**Mitochondrial import receptor subunit TOM20 (TOM20) in Candida albicans [Q5AIA0]**

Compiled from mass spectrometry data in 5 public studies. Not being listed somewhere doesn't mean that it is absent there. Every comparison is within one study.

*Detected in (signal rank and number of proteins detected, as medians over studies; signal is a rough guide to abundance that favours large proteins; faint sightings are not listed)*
• cultured cells | #780 of 3600 (3 studies, 200 to 820)
• bone marrow-derived macrophages (Mus musculus with Candida albicans) | #2100 of 9300 (1 study)

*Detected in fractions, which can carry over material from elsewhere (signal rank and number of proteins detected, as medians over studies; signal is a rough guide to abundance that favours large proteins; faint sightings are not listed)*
• cultured cells, mitochondria | #120 of 2000 (1 study)